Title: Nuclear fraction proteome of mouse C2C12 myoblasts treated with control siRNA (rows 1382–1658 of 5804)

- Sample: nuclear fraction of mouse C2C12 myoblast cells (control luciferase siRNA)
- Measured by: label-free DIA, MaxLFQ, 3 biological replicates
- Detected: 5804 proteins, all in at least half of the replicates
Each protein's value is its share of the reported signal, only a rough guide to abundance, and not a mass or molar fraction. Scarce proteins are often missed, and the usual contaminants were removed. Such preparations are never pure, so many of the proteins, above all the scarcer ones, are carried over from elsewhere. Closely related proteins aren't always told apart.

N-alpha-acetyltransferase 40 (Naa40) [Q8VE10]: 110 ppm, known location: cytoplasm and nucleus; Lysine-specific demethylase 5A (Kdm5a) [Q3UXZ9]: 110 ppm, known location: nucleus and nucleolus; DNA-directed RNA polymerase I subunit RPA34 (Polr1g) [Q76KJ5]: 110 ppm, known location: nucleus and nucleolus; Myeloid-associated differentiation marker (Myadm) [O35682]: 100 ppm, known location: membrane; Glycerol-3-phosphate dehydrogenase, mitochondrial (Gpd2) [Q64521]: 100 ppm, known location: mitochondrion; Transcription elongation factor SPT5 (Supt5h) [O55201]: 100 ppm, known location: nucleus; Calponin-3 (Cnn3) [Q9DAW9]: 100 ppm; Radixin (Rdx) [P26043]: 100 ppm, known location: cell membrane and cytoplasm; Sin3 histone deacetylase corepressor complex component SDS3 (Suds3) [Q8BR65]: 100 ppm, known location: nucleus; Septin-7 (Septin7) [O55131]: 100 ppm, known location: cytoplasm and chromosome; Histone-lysine N-methyltransferase EZH2 (Ezh2) [Q61188]: 100 ppm, known location: nucleus and chromosome; Ribonuclease inhibitor (Rnh1) [Q91VI7]: 100 ppm, known location: cytoplasm and nucleus; Splicing regulatory glutamine/lysine-rich protein 1 (Srek1) [Q8BZX4]: 100 ppm, known location: nucleus; 6-phosphogluconate dehydrogenase, decarboxylating (Pgd) [Q9DCD0]: 100 ppm, known location: cytoplasm; Bromodomain-containing protein 8 (Brd8) [Q8R3B7]: 100 ppm, known location: nucleus; Mineralization regulator ANKH (Ankh) [Q9JHZ2]: 100 ppm, known location: cell membrane; Glucose-6-phosphate 1-dehydrogenase X (G6pdx) [Q00612]: 100 ppm, known location: cytoplasm and cytosol; Protein KRI1 homolog (Kri1) [Q8VDQ9]: 100 ppm; Zinc finger MYM-type protein 2 (Zmym2) [Q9CU65]: 100 ppm, known location: nucleus; Armadillo repeat-containing X-linked protein 3 (Armcx3) [Q8BHS6]: 100 ppm, known location: mitochondrion and cytoplasm; Telomeric repeat-binding factor 2 (Terf2) [O35144]: 100 ppm, known location: nucleus and chromosome.
Ribonuclease P protein subunit p38 (Rpp38) [Q80UU2]: 100 ppm, known location: nucleus and nucleolus; Chromodomain-helicase-DNA-binding protein 7 (Chd7) [A2AJK6]: 100 ppm, known location: nucleus; GTP-binding protein 4 (Gtpbp4) [Q99ME9]: 100 ppm, known location: nucleus and nucleolus; Serpin B6 (Serpinb6) [Q60854]: 100 ppm, known location: cytoplasm; Ribosomal RNA small subunit methyltransferase NEP1 (Emg1) [O35130]: 100 ppm, known location: nucleus and nucleolus; CCHC-type zinc finger nucleic acid binding protein (Cnbp) [P53996]: 100 ppm, known location: nucleus and cytoplasm; Myosin phosphatase Rho-interacting protein (Mprip) [P97434]: 100 ppm, known location: cytoplasm and cytoskeleton; Kinesin light chain 1 (Klc1) [O88447]: 100 ppm, known location: cell projection and growth cone; Ras-related GTP-binding protein C (Rragc) [Q99K70]: 100 ppm, known location: cytoplasm and nucleus; Puromycin-sensitive aminopeptidase (Npepps) [Q11011]: 100 ppm, known location: cytoplasm and cytosol; Zinc finger protein 638 (Zfp638) [A0A0N4SV80]: 100 ppm; Cell division cycle protein 27 homolog (Cdc27) [A2A6Q5]: 100 ppm, known location: nucleus and cytoplasm; Hypoxia up-regulated protein 1 (Hyou1) [Q9JKR6]: 100 ppm, known location: endoplasmic reticulum; Probable ATP-dependent RNA helicase DDX52 (Ddx52) [Q8K301]: 100 ppm, known location: nucleus and nucleolus; La-related protein 1 (Larp1) [Q6ZQ58]: 100 ppm, known location: cytoplasm and cytoplasmic granule; Small ubiquitin-related modifier 1 (Sumo1) [P63166]: 100 ppm, known location: nucleus and cytoplasm; Dedicator of cytokinesis protein 7 (Dock7) [Q8R1A4]: 100 ppm, known location: cell projection and axon; ESF1 homolog (Esf1) [Q3V1V3]: 100 ppm, known location: nucleus and nucleolus; DNA replication licensing factor MCM4 (Mcm4) [P49717]: 100 ppm, known location: nucleus and chromosome; Histone-lysine N-methyltransferase NSD3 (Nsd3) [Q6P2L6]: 100 ppm, known location: nucleus and chromosome; PAT complex subunit CCDC47 (Ccdc47) [Q9D024]: 100 ppm, known location: endoplasmic reticulum and rough endoplasmic reticulum membrane.
CTD small phosphatase-like protein 2 (Ctdspl2) [Q8BG15]: 100 ppm; Serine/arginine-rich splicing factor 10 (Srsf10) [Q9R0U0]: 100 ppm, known location: nucleus; Far upstream element-binding protein 1 (Fubp1) [Q91WJ8]: 100 ppm, known location: nucleus; CXXC-type zinc finger protein 1 (Cxxc1) [Q9CWW7]: 100 ppm, known location: nucleus; Transportin-3 (Tnpo3) [Q6P2B1]: 100 ppm, known location: nucleus and cytoplasm; Eukaryotic translation initiation factor 4H (Eif4h) [Q9WUK2]: 100 ppm, known location: cytoplasm and perinuclear region; Starch-binding domain-containing protein 1 (Stbd1) [Q8C7E7]: 100 ppm, known location: preautophagosomal structure membrane and endoplasmic reticulum; Nuclear receptor corepressor 1 (Ncor1) [Q60974]: 100 ppm, known location: nucleus; Putative RNA-binding protein 15B (Rbm15b) [Q6PHZ5]: 100 ppm, known location: nucleus and nucleoplasm; Glucose-induced degradation protein 4 homolog (Gid4) [Q9CPY6]: 100 ppm; Ubiquitin-like modifier-activating enzyme 1 (Uba1) [Q02053]: 100 ppm, known location: cytoplasm and mitochondrion; Complex I assembly factor ACAD9, mitochondrial (Acad9) [Q8JZN5]: 100 ppm, known location: mitochondrion; RNA-binding protein 34 (Rbm34) [Q8C5L7]: 100 ppm, known location: nucleus and nucleolus; Lysine--tRNA ligase (Kars1) [Q99MN1]: 100 ppm, known location: cytoplasm and cytosol; Peptidyl-prolyl cis-trans isomerase FKBP11 (Fkbp11) [Q9D1M7]: 100 ppm, known location: membrane; Transcription initiation factor TFIID subunit 6 (Taf6) [Q62311]: 100 ppm, known location: nucleus; Lysosome-associated membrane glycoprotein 1 (Lamp1) [P11438]: 100 ppm, known location: lysosome and endosome membrane; Pleckstrin homology-like domain family B member 2 (Phldb2) [Q8K1N2]: 100 ppm, known location: cytoplasm and membrane; Translationally-controlled tumor protein (Tpt1) [P63028]: 100 ppm, known location: cytoplasm; Calcyclin-binding protein (Cacybp) [Q9CXW3]: 100 ppm, known location: nucleus and cytoplasm; Histone-lysine N-methyltransferase EHMT2 (Ehmt2) [Q9Z148]: 100 ppm, known location: nucleus and chromosome.
Cytochrome c oxidase subunit 6B1 (Cox6b1) [P56391]: 99 ppm, known location: mitochondrion; Nuclear receptor coactivator 6 (Ncoa6) [Q9JL19]: 99 ppm, known location: nucleus; YEATS domain-containing protein 4 (Yeats4) [Q9CR11]: 99 ppm, known location: nucleus; NADH dehydrogenase [ubiquinone] 1 alpha subcomplex subunit 11 (Ndufa11) [Q9D8B4]: 99 ppm, known location: mitochondrion; Mitochondrial Rho GTPase 2 (Rhot2) [Q8JZN7]: 99 ppm, known location: mitochondrion; Interferon-induced transmembrane protein 3 (Ifitm3) [Q9CQW9]: 98 ppm, known location: cell membrane and late endosome membrane; Sorbin and SH3 domain-containing protein 1 (Sorbs1) [Q62417]: 98 ppm, known location: cell junction and adherens junction; Condensin complex subunit 2 (Ncaph) [Q8C156]: 98 ppm, known location: nucleus and cytoplasm; Dolichyl-diphosphooligosaccharide--protein glycosyltransferase subunit STT3B (Stt3b) [Q3TDQ1]: 98 ppm, known location: endoplasmic reticulum; RNA-binding motif protein 6 (Rbm6) [S4R1W5]: 98 ppm; Multifunctional protein CAD (Cad) [B2RQC6]: 98 ppm, known location: cytoplasm and nucleus; RNA binding motif protein, X-linked-like-1 (Rbmxl1) [Q91VM5]: 98 ppm, known location: nucleus; Synaptojanin-2-binding protein (Synj2bp) [Q9D6K5]: 98 ppm, known location: mitochondrion and cytoplasm; Zinc finger TRAF-type-containing protein 1 (Zftraf1) [P0DW87]: 98 ppm, known location: cytoplasm and perinuclear region; General transcription factor 3C polypeptide 2 (Gtf3c2) [Q8BL74]: 98 ppm, known location: nucleus; Replication protein A 70 kDa DNA-binding subunit (Rpa1) [Q8VEE4]: 98 ppm, known location: nucleus and pml body; Inositol 1,4,5-trisphosphate-gated calcium channel ITPR2 (Itpr2) [Q9Z329]: 98 ppm, known location: endoplasmic reticulum and cytoplasmic vesicle; Bromodomain-containing protein 7 (Brd7) [O88665]: 97 ppm, known location: nucleus and chromosome; Coiled-coil domain-containing protein 12 (Ccdc12) [Q8R344]: 97 ppm; Eukaryotic translation initiation factor 3 subunit F (Eif3f) [Q9DCH4]: 97 ppm, known location: cytoplasm; Bromodomain adjacent to zinc finger domain protein 2B (Baz2b) [A2AUY4]: 97 ppm, known location: nucleus.
Catalase (Cat) [P24270]: 97 ppm, known location: peroxisome; Ubiquitin carboxyl-terminal hydrolase 34 (Usp34) [Q6ZQ93]: 97 ppm; Serine/threonine-protein phosphatase 4 regulatory subunit 3A (Ppp4r3a) [Q6P2K6]: 97 ppm, known location: cytoplasm and cytoskeleton; Kinesin-like protein KIF22 (Kif22) [Q3V300]: 97 ppm, known location: nucleus and cytoplasm; Large ribosomal subunit protein bL9m (Mrpl9) [Q99N94]: 97 ppm, known location: mitochondrion; Eukaryotic translation initiation factor 4B (Eif4b) [Q8BGD9]: 96 ppm; Mortality factor 4-like protein 1 (Morf4l1) [P60762]: 96 ppm, known location: nucleus; Histone deacetylase 3 (Hdac3) [O88895]: 96 ppm, known location: nucleus and chromosome; Wings apart-like protein homolog (Wapl) [Q65Z40]: 96 ppm, known location: nucleus and chromosome; PTB domain-containing engulfment adapter protein 1 (Gulp1) [Q8K2A1]: 96 ppm, known location: cytoplasm; Type 1 phosphatidylinositol 4,5-bisphosphate 4-phosphatase (Pip4p1) [Q3TWL2]: 96 ppm, known location: late endosome membrane and lysosome; Protein phosphatase 1D (Ppm1d) [Q9QZ67]: 96 ppm, known location: nucleus and cytoplasm; Pre-mRNA-processing factor 17 (Cdc40) [Q9DC48]: 96 ppm, known location: nucleus; Large ribosomal subunit protein mL38 (Mrpl38) [Q8K2M0]: 96 ppm, known location: mitochondrion; Ras-related protein Rap-2c (Rap2c) [Q8BU31]: 95 ppm, known location: cytoplasm and recycling endosome membrane; Dermatan-sulfate epimerase (Dse) [Q8BLI4]: 95 ppm, known location: endoplasmic reticulum and Golgi; Cation-independent mannose-6-phosphate receptor (Igf2r) [Q07113]: 95 ppm, known location: Golgi and endosome membrane; Beta-enolase (Eno3) [P21550]: 95 ppm, known location: cytoplasm; Calpain-6 (Capn6) [O35646]: 95 ppm, known location: cytoplasm and perinuclear region; Mortality factor 4-like protein 2 (Morf4l2) [Q9R0Q4]: 95 ppm, known location: nucleus; Small nuclear ribonucleoprotein F (Snrpf) [P62307]: 95 ppm, known location: cytoplasm and cytosol.
PHD and RING finger domain-containing protein 1 (Phrf1) [A6H619]: 95 ppm; Synaptophysin-like protein 1 (Sypl1) [O09117]: 95 ppm, known location: cytoplasmic vesicle membrane and melanosome; Calpain-1 catalytic subunit (Capn1) [O35350]: 95 ppm, known location: cytoplasm and cell membrane; Myosin light polypeptide 6 (Myl6) [Q60605]: 94 ppm; Proliferation marker protein Ki-67 (Mki67) [E9PVX6]: 94 ppm, known location: chromosome and nucleus; Peripheral plasma membrane protein CASK (Cask) [O70589]: 94 ppm, known location: nucleus and cytoplasm; Protein SCO2 homolog, mitochondrial (Sco2) [Q8VCL2]: 94 ppm, known location: mitochondrion; Pumilio homolog 1 (Pum1) [Q80U78]: 94 ppm, known location: cytoplasm and p-body; Mitochondrial Rho GTPase 1 (Rhot1) [Q8BG51]: 94 ppm, known location: mitochondrion; Intron Large complex component GCFC2 (Gcfc2) [Q8BKT3]: 94 ppm, known location: nucleus and nucleoplasm; ATP-binding cassette sub-family F member 2 (Abcf2) [Q99LE6]: 94 ppm; Malate dehydrogenase, cytoplasmic (Mdh1) [P14152]: 94 ppm, known location: cytoplasm and cytosol; Protein FAM98B (Fam98b) [Q80VD1]: 94 ppm, known location: nucleus and cytoplasm; Ubiquitin carboxyl-terminal hydrolase 10 (Usp10) [P52479]: 94 ppm, known location: cytoplasm and nucleus; Alpha-crystallin B chain (Cryab) [P23927]: 93 ppm, known location: cytoplasm and cytosol; Snf2-related CREBBP activator protein (Srcap) [A0A087WNL7]: 93 ppm; Sodium- and chloride-dependent taurine transporter (Slc6a6) [O35316]: 93 ppm, known location: cell membrane; Alpha-actinin-3 (Actn3) [O88990]: 93 ppm; Mothers against decapentaplegic homolog 2 (Smad2) [Q62432]: 93 ppm, known location: cytoplasm and nucleus; Protein LLP homolog (Llph) [Q9D945]: 93 ppm, known location: nucleus and nucleolus; Protein BUD31 homolog (Bud31) [Q6PGH1]: 93 ppm, known location: nucleus.
Protein max (Max) [P28574]: 93 ppm, known location: nucleus and cell projection; Zinc finger, MYND-type-containing 8 (Zmynd8) [Q3U1M7]: 93 ppm; Uncharacterized protein KIAA2013 (Kiaa2013) [Q91X21]: 93 ppm, known location: membrane; Nucleoporin NUP42 (Nup42) [Q8CIC2]: 92 ppm, known location: nucleus and nuclear pore complex; Suppressor of SWI4 1 homolog (Ppan) [Q91YU8]: 92 ppm, known location: nucleus and nucleolus; Protein kinase C and casein kinase II substrate protein 3 (Pacsin3) [Q99JB8]: 92 ppm, known location: cytoplasm and cell membrane; Transaldolase (Taldo1) [Q93092]: 92 ppm, known location: nucleus and cytoplasm; Clathrin interactor 1 (Clint1) [Q99KN9]: 92 ppm, known location: cytoplasm and perinuclear region; Protein scribble homolog (Scrib) [Q80U72]: 92 ppm, known location: cell membrane and cell junction; RNA helicase (Dhx38) [Q80X98]: 92 ppm; Surfeit locus protein 1 (Surf1) [P09925]: 91 ppm, known location: mitochondrion; Cytoskeleton-associated protein 2 (Ckap2) [Q3V1H1]: 91 ppm, known location: cytoplasm and cytoskeleton; Cyclin-K (Ccnk) [O88874]: 91 ppm, known location: nucleus; Zinc finger C3HC-type protein 1 (Zc3hc1) [Q80YV2]: 90 ppm, known location: nucleus; Spermidine synthase (Srm) [Q64674]: 90 ppm; COP9 signalosome complex subunit 1 (Gps1) [Q99LD4]: 90 ppm, known location: cytoplasm and nucleus; Ribosome biogenesis protein BOP1 (Bop1) [P97452]: 90 ppm, known location: nucleus and nucleolus; DNA-directed RNA polymerases I, II, and III subunit RPABC3 (Polr2h) [Q923G2]: 90 ppm, known location: nucleus and nucleolus; Sulfite oxidase, mitochondrial (Suox) [Q8R086]: 90 ppm, known location: mitochondrion; Ras-responsive element-binding protein 1 (Rreb1) [Q3UH06]: 90 ppm, known location: nucleus; Transcription factor Gibbin (Ahdc1) [Q6PAL7]: 90 ppm, known location: nucleus and chromosome.
AT-rich interactive domain-containing protein 4B (Arid4b) [A2CG63]: 89 ppm, known location: nucleus; Integrator complex subunit 15 (Ints15) [Q8BGA7]: 89 ppm, known location: nucleus and chromosome; Procollagen-lysine,2-oxoglutarate 5-dioxygenase 1 (Plod1) [Q9R0E2]: 89 ppm, known location: rough endoplasmic reticulum membrane; Transcription factor Jun (Jun) [P05627]: 89 ppm, known location: nucleus; Eukaryotic translation initiation factor 3 subunit G (Eif3g) [Q9Z1D1]: 89 ppm, known location: cytoplasm and nucleus; Btk-PH-domain binding protein (Mllt1) [Q9ERL0]: 89 ppm; Elongation factor Tu, mitochondrial (Tufm) [Q8BFR5]: 89 ppm, known location: mitochondrion; Cytoskeleton-associated protein 5 (Ckap5) [A2AGT5]: 89 ppm, known location: cytoplasm and cytoskeleton; Protein LYRIC (Mtdh) [Q80WJ7]: 89 ppm, known location: endoplasmic reticulum and nucleus; Prolyl endopeptidase (Prep) [Q9QUR6]: 89 ppm, known location: cytoplasm; Obg-like ATPase 1 (Ola1) [Q9CZ30]: 89 ppm, known location: cytoplasm and nucleus; SWI/SNF-related matrix-associated actin-dependent regulator of chromatin subfamily D member 1 (Smarcd1) [Q61466]: 89 ppm, known location: nucleus; Prolyl 4-hydroxylase subunit alpha-1 (P4ha1) [Q60715]: 89 ppm, known location: endoplasmic reticulum; ATP-dependent RNA helicase DHX30 (Dhx30) [Q99PU8]: 88 ppm, known location: cytoplasm and mitochondrion; Eukaryotic translation initiation factor 3 subunit H (Eif3h) [Q91WK2]: 88 ppm, known location: cytoplasm; Retinoid-inducible serine carboxypeptidase (Scpep1) [Q920A5]: 88 ppm, known location: secreted; Vigilin (Hdlbp) [Q8VDJ3]: 88 ppm, known location: cytoplasm and nucleus; Inactive tyrosine-protein kinase PEAK1 (Peak1) [Q69Z38]: 88 ppm, known location: cytoplasm and cytoskeleton; Ankycorbin (Rai14) [Q9EP71]: 88 ppm, known location: cytoplasm and cytoskeleton; Calcium/calmodulin-dependent protein kinase type II subunit delta (Camk2d) [Q6PHZ2]: 88 ppm, known location: cell membrane and sarcolemma; Bifunctional phosphoribosylaminoimidazole carboxylase/phosphoribosylaminoimidazole succinocarboxamide synthetase (Paics) [Q9DCL9]: 88 ppm.
Terminal nucleotidyltransferase 4B (Tent4b) [Q68ED3]: 88 ppm, known location: nucleus and nucleolus; Bromodomain-containing protein 2 (Brd2) [Q7JJ13]: 88 ppm, known location: nucleus and chromosome; Polycomb group RING finger protein 2 (Pcgf2) [P23798]: 88 ppm, known location: nucleus; Dynein light chain Tctex-type 1 (Dynlt1) [P51807]: 88 ppm, known location: Golgi and cytoplasm; Protein PRRC2C (Prrc2c) [Q3TLH4]: 88 ppm, known location: cytoplasm and stress granule; Zinc finger CCCH domain-containing protein 6 (Zc3h6) [Q8BYK8]: 87 ppm; Nucleolar protein 16 (Nop16) [Q9CPT5]: 87 ppm, known location: nucleus and nucleolus; KAT8 regulatory NSL complex subunit 1 (Kansl1) [Q80TG1]: 87 ppm, known location: nucleus and chromosome; Signal-induced proliferation-associated protein 1 (Sipa1) [P46062]: 87 ppm, known location: nucleus and cytoplasm; Large subunit GTPase 1 homolog (Lsg1) [Q3UM18]: 87 ppm, known location: cytoplasm and endoplasmic reticulum; RNA-binding protein Musashi homolog 2 (Msi2) [Q920Q6]: 87 ppm, known location: cytoplasm; REST corepressor 3 (Rcor3) [Q6PGA0]: 87 ppm, known location: nucleus; Nuclear transport factor 2 (Nutf2) [P61971]: 87 ppm, known location: cytoplasm and cytosol; LIM and SH3 domain protein 1 (Lasp1) [Q61792]: 87 ppm, known location: cytoplasm and cell cortex; Glutamine--tRNA ligase (Qars1) [Q8BML9]: 87 ppm, known location: cytoplasm and cytosol; Calcium uptake protein 2, mitochondrial (Micu2) [Q8CD10]: 87 ppm, known location: mitochondrion; Mediator of RNA polymerase II transcription subunit 20 (Med20) [Q9R0X0]: 87 ppm, known location: nucleus; Coatomer subunit delta (Arcn1) [Q5XJY5]: 86 ppm, known location: cytoplasm and Golgi; Microprocessor complex subunit DGCR8 (Dgcr8) [Q9EQM6]: 86 ppm, known location: nucleus and nucleolus; Eukaryotic translation initiation factor 3 subunit I (Eif3i) [Q9QZD9]: 86 ppm, known location: cytoplasm; E3 ubiquitin-protein ligase BRE1A (Rnf20) [Q5DTM8]: 86 ppm, known location: nucleus.
Dihydrolipoyl dehydrogenase, mitochondrial (Dld) [O08749]: 86 ppm, known location: mitochondrion and nucleus; EH domain-containing protein 1 (Ehd1) [Q9WVK4]: 86 ppm, known location: recycling endosome membrane and early endosome membrane; U6 snRNA-associated Sm-like protein LSm6 (Lsm6) [P62313]: 86 ppm, known location: cytoplasm and nucleus; Vacuolar protein sorting-associated protein 35 (Vps35) [Q9EQH3]: 86 ppm, known location: cytoplasm and membrane; ADP-ribosylation factor 6 (Arf6) [P62331]: 86 ppm, known location: cytoplasm and cytosol; A-kinase anchor protein 1, mitochondrial (Akap1) [O08715]: 85 ppm, known location: mitochondrion and endoplasmic reticulum; Serine beta-lactamase-like protein LACTB, mitochondrial (Lactb) [Q9EP89]: 85 ppm, known location: mitochondrion; Cyclin-dependent kinase 19 (Cdk19) [Q8BWD8]: 85 ppm, known location: cytoplasm and perinuclear region; Signal peptidase complex subunit 1 (Spcs1) [Q9D958]: 85 ppm, known location: endoplasmic reticulum; AF4/FMR2 family member 4 (Aff4) [Q9ESC8]: 85 ppm, known location: nucleus and chromosome; Bromodomain adjacent to zinc finger domain protein 2A (Baz2a) [Q91YE5]: 85 ppm, known location: nucleus and nucleolus; THO complex subunit 7 homolog (Thoc7) [Q7TMY4]: 85 ppm, known location: cytoplasm and nucleus; Zinc finger protein 462 (Znf462) [B1AWL2]: 85 ppm, known location: nucleus; G protein pathway suppressor 2 (Gps2) [Q921N8]: 85 ppm, known location: nucleus and mitochondrion; cAMP-dependent protein kinase type II-beta regulatory subunit (Prkar2b) [P31324]: 85 ppm, known location: cytoplasm and cell membrane; Lysine-specific demethylase 3B (Kdm3b) [Q6ZPY7]: 85 ppm, known location: nucleus; Methyl-CpG-binding domain protein 2 (Mbd2) [Q9Z2E1]: 85 ppm, known location: nucleus and chromosome; WD repeat domain-containing protein 83 (Wdr83) [Q9DAJ4]: 85 ppm, known location: cytoplasm and lysosome; Zinc finger homeobox protein 3 (Zfhx3) [Q61329]: 85 ppm, known location: nucleus and cytoplasm; Small COPII coat GTPase SAR1A (Sar1a) [P36536]: 84 ppm, known location: endoplasmic reticulum and Golgi; Huntingtin-interacting protein 1-related protein (Hip1r) [Q9JKY5]: 84 ppm, known location: cytoplasm and perinuclear region.
WD repeat-containing protein 89 (Wdr89) [Q9D0R9]: 84 ppm; ER membrane protein complex subunit 6 (Emc6) [Q9CQW0]: 84 ppm, known location: endoplasmic reticulum; 3-ketoacyl-CoA thiolase, mitochondrial (Acaa2) [Q8BWT1]: 84 ppm, known location: mitochondrion; Integrin beta-1 (Itgb1) [P09055]: 84 ppm, known location: cell membrane and cell projection; Chromodomain-helicase-DNA-binding protein 2 (Chd2) [E9PZM4]: 84 ppm, known location: nucleus; Dolichyl-diphosphooligosaccharide--protein glycosyltransferase subunit TUSC3 (Tusc3) [Q8BTV1]: 84 ppm, known location: endoplasmic reticulum; Paired amphipathic helix protein Sin3b (Sin3b) [Q62141]: 84 ppm, known location: nucleus; Vesicle-trafficking protein SEC22b (Sec22b) [O08547]: 84 ppm, known location: endoplasmic reticulum and Golgi; Forkhead box protein K2 (Foxk2) [Q3UCQ1]: 84 ppm, known location: nucleus and cytoplasm; Chromobox protein homolog 6 (Cbx6) [Q9DBY5]: 84 ppm, known location: nucleus and chromosome; Transmembrane emp24 domain-containing protein 1 (Tmed1) [Q3V009]: 84 ppm, known location: cell membrane and endoplasmic reticulum; Protein ITPRID2 (Itprid2) [Q922B9]: 84 ppm, known location: cytoplasm; Metaxin-1 (Mtx1) [P47802]: 83 ppm, known location: mitochondrion; PHD finger protein 21A (Phf21a) [Q6ZPK0]: 83 ppm, known location: nucleus; Active breakpoint cluster region-related protein (Abr) [Q5SSL4]: 83 ppm, known location: cell projection and dendritic spine; Exportin-2 (Cse1l) [Q9ERK4]: 83 ppm, known location: cytoplasm and nucleus; Zinc finger protein 687 (Znf687) [Q9D2D7]: 83 ppm, known location: cytoplasm and nucleus; Zinc finger, C3H1-type-containing (Zfc3h1) [B2RT41]: 83 ppm; Cytochrome b (Mt-Cyb) [P00158]: 83 ppm, known location: mitochondrion; Non-SMC condensin I complex, subunit G (Ncapg) [E9PWG6]: 83 ppm; SUN domain-containing protein 1 (Sun1) [Q9D666]: 83 ppm, known location: nucleus and cytoplasmic vesicle.
PR domain zinc finger protein 10 (Prdm10) [Q3UTQ7]: 83 ppm, known location: nucleus; Endoplasmic reticulum membrane protein complex subunit 7 (Emc7) [Q9EP72]: 83 ppm, known location: endoplasmic reticulum; Serum response factor-binding protein 1 (Srfbp1) [Q9CZ91]: 82 ppm, known location: cytoplasm and perinuclear region; Ataxin-2-like protein (Atxn2l) [Q7TQH0]: 82 ppm, known location: membrane and cytoplasm; Chromodomain-helicase-DNA-binding protein 1 (Chd1) [P40201]: 82 ppm, known location: nucleus and cytoplasm; Ras-related protein Rab-14 (Rab14) [Q91V41]: 82 ppm, known location: recycling endosome and early endosome membrane; Transcriptional adapter (Tada2b) [D3Z4Z0]: 82 ppm; Vacuolar protein sorting-associated protein 72 homolog (Vps72) [Q62481]: 82 ppm, known location: nucleus; PHD finger protein 20-like protein 1 (Phf20l1) [Q8CCJ9]: 82 ppm, known location: nucleus; LETM1 domain-containing protein 1 (Letmd1) [Q924L1]: 82 ppm, known location: mitochondrion and nucleus; PAX3- and PAX7-binding protein 1 (Paxbp1) [P58501]: 82 ppm, known location: nucleus; IST1 homolog (Ist1) [Q9CX00]: 82 ppm, known location: cytoplasmic vesicle and cytoplasm; Kelch-like protein 9 (Klhl9) [Q6ZPT1]: 82 ppm; Nucleolar GTP-binding protein 2 (Gnl2) [Q99LH1]: 82 ppm, known location: nucleus and nucleolus; Spindlin-1 (Spin1) [Q61142]: 82 ppm, known location: nucleus and cytoplasm; EH domain-containing protein 4 (Ehd4) [Q9EQP2]: 82 ppm, known location: early endosome membrane and recycling endosome membrane; Casein kinase I isoform gamma-3 (Csnk1g3) [Q8C4X2]: 81 ppm, known location: cytoplasm; Prolyl 3-hydroxylase 1 (P3h1) [Q3V1T4]: 81 ppm, known location: endoplasmic reticulum and secreted; CCAAT/enhancer-binding protein beta (Cebpb) [P28033]: 81 ppm, known location: nucleus and cytoplasm; Ergosterol biosynthetic protein 28 homolog (Erg28) [Q9ERY9]: 81 ppm, known location: endoplasmic reticulum; Transcription factor MafF (Maff) [O54791]: 81 ppm, known location: nucleus.
Methionine--tRNA ligase, cytoplasmic (Mars1) [Q68FL6]: 81 ppm, known location: cytoplasm and cytosol; DDB1- and CUL4-associated factor 13 (Dcaf13) [Q6PAC3]: 81 ppm, known location: nucleus and nucleolus; YTH domain-containing protein 1 (Ythdc1) [E9Q5K9]: 81 ppm, known location: nucleus; RNA-binding protein Ro60 (RO60) [O08848]: 81 ppm, known location: cytoplasm; Septin-11 (Septin11) [Q8C1B7]: 81 ppm, known location: cytoplasm and cytoskeleton; E3 ubiquitin-protein ligase RING1 (Ring1) [O35730]: 81 ppm, known location: nucleus; Chloride intracellular channel protein 4 (Clic4) [Q9QYB1]: 81 ppm, known location: cytoplasm and cytoskeleton; Caveolae-associated protein 3 (Cavin3) [Q91VJ2]: 81 ppm, known location: cytoplasm and cytosol; RNA-binding protein 4B (Rbm4b) [Q8VE92]: 80 ppm, known location: nucleus and nucleolus; Methyl-CpG-binding domain protein 3 (Mbd3) [Q9Z2D8]: 80 ppm, known location: nucleus and chromosome; Proteasome activator complex subunit 3 (Psme3) [P61290]: 80 ppm, known location: nucleus and cytoplasm; Lysine-specific demethylase 6A (Kdm6a) [O70546]: 80 ppm, known location: nucleus; Serine/threonine-protein phosphatase 2A 65 kDa regulatory subunit A beta isoform (Ppp2r1b) [Q7TNP2]: 80 ppm; Oxysterol-binding protein-related protein 8 (Osbpl8) [B9EJ86]: 80 ppm, known location: endoplasmic reticulum and nucleus; Transportin-2 (Tnpo2) [Q99LG2]: 80 ppm, known location: cytoplasm and nucleus; S-methyl-5'-thioadenosine phosphorylase (Mtap) [Q9CQ65]: 80 ppm, known location: cytoplasm and nucleus; Splicing factor Cactin (Cactin) [Q9CS00]: 80 ppm, known location: nucleus and cytoplasm; Cyclic AMP-dependent transcription factor ATF-7 (Atf7) [Q8R0S1]: 79 ppm, known location: nucleus and nucleoplasm; Microtubule-associated protein 1B (Map1b) [P14873]: 79 ppm, known location: cytoplasm and cytoskeleton; Unconventional myosin-Va (Myo5a) [Q99104]: 79 ppm; ADP-ribosylation factor-like protein 6-interacting protein 6 (Arl6ip6) [Q8BH07]: 79 ppm, known location: nucleus.
Cullin-4A (Cul4a) [Q3TCH7]: 79 ppm; E3 ubiquitin-protein ligase TRIM33 (Trim33) [Q99PP7]: 79 ppm, known location: nucleus; THO complex subunit 5 homolog (Thoc5) [Q8BKT7]: 79 ppm, known location: nucleus and cytoplasm; Leucine-rich repeat and WD repeat-containing protein 1 (LRWD1) [Q8BUI3]: 79 ppm, known location: nucleus and chromosome.